## HnRNP-K, Heterogeneous nuclear ribonucleoprotein K, isoform C, Drosophila melanogaster

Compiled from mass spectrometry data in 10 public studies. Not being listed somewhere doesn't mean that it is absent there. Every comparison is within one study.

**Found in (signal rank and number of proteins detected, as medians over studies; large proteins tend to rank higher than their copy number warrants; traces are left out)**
* S2 cells	#390 of 1400 (1 study)
* S2 cells (Drosophila melanogaster with Cricket paralysis virus)	#410 of 1400 (1 study)
* testis	#980 of 5700 (1 study)
* head	#1100 of 5100 (2 studies, 1000 to 1100)
* prepupa	#1400 of 6900 (1 study)
* larva	#1600 of 5100 (2 studies)
* midgut	#930 of 1400 (1 study)

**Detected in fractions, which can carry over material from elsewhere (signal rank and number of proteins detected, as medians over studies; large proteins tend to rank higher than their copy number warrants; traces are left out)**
* embryo, nucleus	#320 of 3600 (1 study)
* brain, mitochondria	#330 of 2000 (1 study)
* Kc167 cells, nucleus	#490 of 3600 (1 study)